PPM1K (Protein phosphatase Mn(2+)-dependent 1K) in Homo sapiens

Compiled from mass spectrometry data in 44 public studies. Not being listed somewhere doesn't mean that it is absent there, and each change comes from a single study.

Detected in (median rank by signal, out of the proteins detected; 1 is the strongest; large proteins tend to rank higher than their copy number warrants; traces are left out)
• left ventricle; rank 1800 of 5000 (5 studies, 1700 to 3400)
• myocardium; rank 1400 of 2800 (1 study)
• Ramos cells; rank 2200 of 6800 (1 study)
• heart left ventricle; rank 2100 of 5500 (3 studies, 1400 to 3000)
• left ventricle myocardium; rank 1500 of 2700 (2 studies)
• interventricular septum; rank 2200 of 5400 (1 study)
• bone marrow plasma cells; rank 2100 of 4900 (2 studies, 1600 to 2700)
• right atrial appendage; rank 2000 of 3900 (1 study)
• right ventricle myocardium; rank 1600 of 2600 (1 study)
• heart; rank 2300 of 4300 (2 studies, 2100 to 2500)
• left atrium; rank 2700 of 5300 (1 study)
• kidney tubules; rank 2700 of 5000 (1 study)
• right atrium; rank 2900 of 5200 (2 studies, 2800 to 2900)
• skin tumor; rank 3200 of 6500 (1 study)
• hippocampus; rank 2800 of 4800 (1 study)
• prefrontal cortex; rank 3900 of 8500 (1 study)
• hepatocytes; rank 3400 of 5200 (1 study)
• kidney cortex; rank 3900 of 6200 (1 study)
• liver; rank 4400 of 7500 (2 studies, 4300 to 4600)
• thoracic aorta; rank 4500 of 6800 (1 study)
• kidney tubulointerstitium; rank 4600 of 6800 (1 study)
• pancreatic islets; rank 4800 of 6900 (1 study)

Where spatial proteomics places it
• mitochondrion; NCI-H1975 cells

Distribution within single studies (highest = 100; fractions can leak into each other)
• HCC1569 cells 100, SK-BR-3 cells 99, MCF7 cells 82, HCC70 cells 67, down to HCC1187 cells 43
• HCC1419 cells 100, T47D cells 63, MCF7 cells 33, HCC1143 cells 31, down to SUM149PT cells 15
• CCRF-SB cells 100, COG-LL-356h cells 97, MN-60 cells 91, Kasumi-10 cells 72, down to Jurkat cells 15

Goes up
• human stem cell-derived lung alveolar type II epithelial cells; nsp15 H235A EndoU mutant vs wild-type SARS-CoV-2 (72 h): 2.3× (n=3)
• human stem cell-derived lung alveolar type II epithelial cells; nsp15 K290A EndoU mutant vs wild-type SARS-CoV-2 (72 h): 2.8× (n=3)
• human Calu-3 lung adenocarcinoma cells; ancestral SARS-CoV-2 (7 days) vs UV-inactivated ancestral virus: 1.8× (n=3)
• human Calu-3 lung adenocarcinoma cells; ancestral SARS-CoV-2 (7 days) vs not infected: 1.7× (n=3)
• human Calu-3 lung adenocarcinoma cells; alpha variant SARS-CoV-2 (7 days) vs not infected: 1.6× (n=3)
• primary human CD4 T cells; 100 U interferon-beta vs vehicle at time point 6: 1.7× (n=4)
• primary human CD4 T cells; 100 U interferon-beta vs vehicle at time point 7: 2.2× (n=4)
• primary human CD4 T cells; 1000 U interferon-beta vs vehicle at time point 7: 2.4× (n=4)
• human HepG2 hepatoma cells; acetaminophen plus interleukin-6 vs interleukin-6 alone: quantified only in IL-6 + APAP (n=3)
• human HepG2 hepatoma cells; acetaminophen vs DMSO vehicle: quantified only in APAP (n=3)
• H9 human embryonic stem cells differentiating into induced neurons by NGN2 induction; day 1 vs day 0 of neuronal differentiation: 2.2× (n=2)
• H9 human embryonic stem cells differentiating into induced neurons by NGN2 induction; day 2 vs day 0 of neuronal differentiation: 2× (n=2)
• H9 human embryonic stem cells differentiating into induced neurons by NGN2 induction; day 8 vs day 0 of neuronal differentiation: 1.3× (n=2)
• human iPSC-derived cardiomyocytes; day 60 vs day 5 of maturation, wild type: 25× (n=3)
• human iPSC-derived cardiomyocytes; day 60 vs day 5 of maturation, cTnC D65A mutant: quantified only in D65A day 60 flat (n=3)
• human MM.1S multiple myeloma cells; palbociclib (24 h) vs DMSO: 1.3× (n=2)
• human MM.1S multiple myeloma cells; YKL-06-102 (24 h) vs DMSO: 1.5× (n=2)
• vastus lateralis skeletal muscle of adult men; long-term endurance training vs untrained, in men: 1.5× (n=9)

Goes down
• microdissected parenchymal regions of pancreas from pancreatic ductal adenocarcinoma patients; neoplastic parenchyma vs histologically healthy acinar parenchyma: 5× (n=9)
• human induced pluripotent stem cells 201B7 vs human dermal fibroblasts HDF1388 in culture; iPSC 201B7 vs parental dermal fibroblasts: quantified only in Fibroblasts (n=3)
• early-stage non-small cell lung cancer tumours; large cell carcinoma vs adenocarcinoma: 1.3× (n=22)

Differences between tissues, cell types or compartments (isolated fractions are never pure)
• Homo sapiens CD4+ T cells; membrane/organelle fraction vs cytosol, resting cells: 5.8× higher (n=3)
• human heart tissue biopsies from patients undergoing mitral valve surgery; left atrium vs left ventricle: 2.2× lower (n=3)